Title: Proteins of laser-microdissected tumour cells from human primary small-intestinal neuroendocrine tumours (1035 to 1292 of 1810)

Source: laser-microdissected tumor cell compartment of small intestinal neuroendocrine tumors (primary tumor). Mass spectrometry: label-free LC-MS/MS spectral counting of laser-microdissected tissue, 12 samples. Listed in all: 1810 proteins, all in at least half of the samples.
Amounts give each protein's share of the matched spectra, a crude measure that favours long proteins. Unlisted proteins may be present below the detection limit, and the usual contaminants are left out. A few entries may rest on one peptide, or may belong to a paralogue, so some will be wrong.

SORL1: 0.021%, found in 9 of 12; HLA-B: 0.021%, found in 6 of 12; GSS: 0.021%, found in 10 of 12; TWF1: 0.021%, found in 11 of 12; CPQ: 0.021%, found in 10 of 12; BCAS1: 0.021%, found in 8 of 12; APPL1: 0.021%, found in 9 of 12; DEK: 0.02%.
MAN2B1: 0.02%, found in 9 of 12; RBM25: 0.02%, found in 11 of 12; SSR4: 0.02%, found in 10 of 12; RAB8A: 0.02%, found in 8 of 12; CDV3: 0.02%, found in 9 of 12; HIP1R: 0.02%, found in 9 of 12; RPS10/RPS10P5: 0.02%, found in 9 of 12; LSM2: 0.02%, found in 11 of 12.
RBM4: 0.02%; IARS1: 0.02%, found in 9 of 12; ATAD3A: 0.02%, found in 11 of 12; DNAJC5: 0.02%, found in 11 of 12; RPS28: 0.02%, found in 10 of 12; RPS12: 0.02%, found in 9 of 12; SKP1: 0.02%, found in 10 of 12; RPL22: 0.02%.
USP7: 0.02%, found in 10 of 12; RPL30: 0.02%; DDX23: 0.02%, found in 11 of 12; ARF4: 0.02%; TPM1: 0.02%, found in 10 of 12; MAP7: 0.02%, found in 11 of 12; CDC42EP4: 0.02%; LAMP1: 0.02%.
PPM1A: 0.02%, found in 9 of 12; HIBCH: 0.02%; RPL18A: 0.02%; UBE2K: 0.02%, found in 10 of 12; QPCT: 0.02%, found in 10 of 12; PAFAH1B3: 0.019%, found in 11 of 12; ACTBL2: 0.019%, found in 9 of 12; COPS7A: 0.019%, found in 11 of 12.
SNX5: 0.019%, found in 11 of 12; TERF2IP: 0.019%; NDUFV2: 0.019%, found in 11 of 12; MACF1: 0.019%, found in 9 of 12; UBQLN2: 0.019%, found in 10 of 12; ARF5: 0.019%; DBN1: 0.019%, found in 11 of 12; H1-2: 0.019%.
UBXN4: 0.019%, found in 9 of 12; UGP2: 0.019%, found in 10 of 12; AHCYL1: 0.019%; PPP1CC/PPP1CA/PPP1CB: 0.019%, found in 8 of 12; EIF2S2: 0.019%, found in 9 of 12; SGPL1: 0.019%, found in 10 of 12; ASMTL: 0.019%, found in 10 of 12; SDSL: 0.019%, found in 11 of 12.
MYADM: 0.019%, found in 11 of 12; VAMP3: 0.019%, found in 10 of 12; COPS8: 0.019%, found in 10 of 12; HTATIP2: 0.019%; U2AF2: 0.019%, found in 9 of 12; NDUFA2: 0.019%, found in 10 of 12; MX2: 0.019%, found in 8 of 12; ARFIP1: 0.019%.
SMAP: 0.019%, found in 10 of 12; GPHN: 0.019%, found in 10 of 12; RPL35: 0.019%; H2AX/H2AC21/H2AC1: 0.019%, found in 11 of 12; RAB5A: 0.019%, found in 10 of 12; UBE2V1/UBE2V2: 0.019%; RPL34: 0.019%, found in 9 of 12; NUDT21: 0.019%, found in 8 of 12.
ZC3H18: 0.019%, found in 10 of 12; PRODH2: 0.019%, found in 8 of 12; DYNC1LI1: 0.019%, found in 11 of 12; INF2: 0.019%, found in 11 of 12; KIF1A: 0.019%, found in 11 of 12; RPL27A: 0.019%; NUP88: 0.018%, found in 9 of 12; SH3GLB2: 0.018%.
PPT1: 0.018%, found in 9 of 12; PPP1R12A: 0.018%, found in 10 of 12; PANK4: 0.018%; UBE2M: 0.018%; TMX1: 0.018%, found in 10 of 12; SIAE: 0.018%; YLPM1: 0.018%, found in 11 of 12; MNX1: 0.018%, found in 10 of 12.
PSMB3: 0.018%, found in 10 of 12; RAP1GAP2: 0.018%, found in 11 of 12; VDAC3: 0.018%, found in 9 of 12; PSMD9: 0.018%, found in 11 of 12; IARS2: 0.018%, found in 9 of 12; TRIM2: 0.018%, found in 10 of 12; DNAJC9: 0.018%, found in 11 of 12; SSRP1: 0.018%, found in 10 of 12.
GFUS: 0.018%, found in 11 of 12; OSBP: 0.018%, found in 9 of 12; PTGES2: 0.018%, found in 10 of 12; FKBP15: 0.018%, found in 9 of 12; GNAQ: 0.018%, found in 10 of 12; PDHX: 0.018%, found in 9 of 12; VASP: 0.018%, found in 9 of 12; COL5A1: 0.018%, found in 9 of 12.
RPS7: 0.018%, found in 9 of 12; DHRS4: 0.018%, found in 11 of 12; GIPC2: 0.018%, found in 9 of 12; EDF1: 0.018%, found in 9 of 12; LPP: 0.018%, found in 11 of 12; HLA-A: 0.018%, found in 6 of 12; TTC38: 0.018%, found in 11 of 12; COBL: 0.017%, found in 10 of 12.
PTBP2: 0.017%, found in 8 of 12; DPYSL3: 0.017%, found in 8 of 12; GMDS: 0.017%, found in 9 of 12; SMS: 0.017%, found in 9 of 12; GMFB: 0.017%, found in 8 of 12; RAB8B: 0.017%; GPS1: 0.017%; GPRIN3: 0.017%, found in 10 of 12.
PDCD6: 0.017%, found in 10 of 12; RPRD1B: 0.017%, found in 9 of 12; GRHPR: 0.017%, found in 9 of 12; LIN7A/LIN7C: 0.017%, found in 9 of 12; RTRAF: 0.017%, found in 8 of 12; HDDC3: 0.017%; OGFR: 0.017%, found in 9 of 12; DBI: 0.017%, found in 7 of 12.
PITX2: 0.017%, found in 9 of 12; CGN: 0.017%, found in 8 of 12; RPLP1: 0.017%, found in 9 of 12; DAZAP1: 0.017%, found in 11 of 12; RPL36AL: 0.017%, found in 7 of 12; PSMC6: 0.017%, found in 9 of 12; CAPZA1: 0.017%, found in 9 of 12; RPL35A: 0.017%, found in 10 of 12.
ESYT2: 0.017%, found in 9 of 12; MAPK1: 0.017%; RPL15: 0.017%, found in 11 of 12; ABLIM1: 0.017%, found in 11 of 12; RANGAP1: 0.017%, found in 8 of 12; DNAJA2: 0.017%, found in 8 of 12; DCTN4: 0.017%, found in 9 of 12; NRCAM: 0.017%, found in 9 of 12.
ARVCF: 0.017%, found in 8 of 12; EIF3C: 0.017%, found in 6 of 12; PNPLA6: 0.017%, found in 8 of 12; SART1: 0.017%, found in 11 of 12; MAPRE3: 0.017%; HMGCL: 0.017%, found in 9 of 12; DNM2: 0.017%, found in 9 of 12; ERO1A: 0.016%, found in 10 of 12.
CSTF3: 0.016%, found in 10 of 12; ECHDC3: 0.016%, found in 6 of 12; PPP3CB/PPP3CA: 0.016%, found in 9 of 12; VPS26B: 0.016%, found in 10 of 12; NOL3: 0.016%, found in 10 of 12; ANXA13: 0.016%, found in 6 of 12; AP1G1: 0.016%, found in 9 of 12; H2BC1: 0.016%, found in 10 of 12.
PHF2: 0.016%, found in 11 of 12; SF3A3: 0.016%, found in 10 of 12; HMGN5: 0.016%, found in 10 of 12; TGOLN2: 0.016%, found in 9 of 12; DTD1: 0.016%, found in 10 of 12; SNX27: 0.016%, found in 10 of 12; ARMCX2: 0.016%, found in 10 of 12; PSMC3: 0.016%, found in 9 of 12.
NEDD8: 0.016%, found in 10 of 12; VAT1L: 0.016%, found in 8 of 12; STXBP5L: 0.016%, found in 11 of 12; SERPINC1: 0.016%, found in 8 of 12; NAP1L1: 0.016%, found in 10 of 12; RPL13A: 0.016%, found in 9 of 12; TMSB4X: 0.016%, found in 9 of 12; RAC2/RAC3/RAC1: 0.016%, found in 10 of 12.
PLD3: 0.016%, found in 8 of 12; NDUFS7: 0.016%, found in 9 of 12; COPS3: 0.016%, found in 10 of 12; HSPA4L: 0.016%, found in 9 of 12; EVL: 0.016%, found in 10 of 12; TMED9: 0.016%, found in 10 of 12; SRP9: 0.016%, found in 9 of 12; SUPT16H: 0.016%, found in 9 of 12.
PSMB8: 0.016%, found in 8 of 12; PRPF31: 0.016%, found in 8 of 12; IGHA1: 0.016%, found in 7 of 12; BCL2L13: 0.016%, found in 8 of 12; EPB41L1: 0.016%, found in 8 of 12; MYH10: 0.016%, found in 7 of 12; MAGED2: 0.016%, found in 11 of 12; MAPRE1: 0.016%, found in 9 of 12.
LNPK: 0.016%, found in 9 of 12; ATP5IF1: 0.016%, found in 11 of 12; PSME2: 0.016%, found in 9 of 12; TXNL1: 0.016%, found in 9 of 12; NAXD: 0.015%; SLC27A3: 0.015%; DDX19A: 0.015%, found in 11 of 12; CHCHD2P9/CHCHD2: 0.015%, found in 10 of 12.
AP2B1/AP1B1: 0.015%, found in 6 of 12; PPA2: 0.015%, found in 8 of 12; SARS2: 0.015%, found in 8 of 12; IMPDH2: 0.015%, found in 9 of 12; GPX4: 0.015%, found in 10 of 12; RPL38: 0.015%, found in 9 of 12; DFFA: 0.015%, found in 9 of 12; RAB2B: 0.015%.
PHIP: 0.015%, found in 11 of 12; CA2: 0.015%, found in 7 of 12; HPX: 0.015%, found in 8 of 12; DYNLRB1: 0.015%, found in 10 of 12; AP2A2: 0.015%, found in 10 of 12; ERAP1: 0.015%, found in 11 of 12; TMED8: 0.015%, found in 11 of 12; LY6H: 0.015%, found in 10 of 12.
GOLGB1: 0.015%, found in 11 of 12; LETM1: 0.015%; SARM1: 0.015%, found in 10 of 12; PLXNB2: 0.015%, found in 9 of 12; PAWR: 0.015%, found in 11 of 12; GALC: 0.015%, found in 10 of 12; HSD17B8: 0.015%, found in 9 of 12; CEP170B: 0.015%, found in 11 of 12.
ACOT13: 0.015%; IQGAP2: 0.015%, found in 11 of 12; BRCC3: 0.015%, found in 10 of 12; LARP1: 0.015%, found in 9 of 12; ETHE1: 0.015%, found in 9 of 12; STAT3: 0.015%, found in 8 of 12; AP1S1: 0.015%; CCDC86: 0.015%, found in 11 of 12.
RFC4: 0.015%, found in 11 of 12; JAGN1: 0.015%, found in 11 of 12; CCDC102B: 0.015%; SFN: 0.015%, found in 11 of 12; CHMP6: 0.015%; MGST2: 0.015%; ADRM1: 0.015%; MLEC: 0.015%.
DMTN: 0.015%, found in 11 of 12; GMPR2: 0.015%, found in 10 of 12; SMARCE1: 0.015%, found in 11 of 12; CLDN3: 0.015%, found in 11 of 12; BSN: 0.015%, found in 10 of 12; NDUFA13: 0.015%, found in 10 of 12; DOP1B: 0.015%, found in 8 of 12; PCCB: 0.015%, found in 10 of 12.
SRSF10: 0.015%, found in 10 of 12; PEF1: 0.015%, found in 11 of 12; CLIP2: 0.015%, found in 11 of 12; PLEKHA6: 0.015%, found in 8 of 12; H2AC11/H2AC7/H2AC20/…: 0.015%, found in 8 of 12; CD14: 0.015%, found in 9 of 12; ARL8A/ARL8B: 0.015%, found in 8 of 12; TP53RK: 0.015%, found in 10 of 12.
RAB25: 0.015%, found in 9 of 12; SPCS2: 0.014%, found in 11 of 12.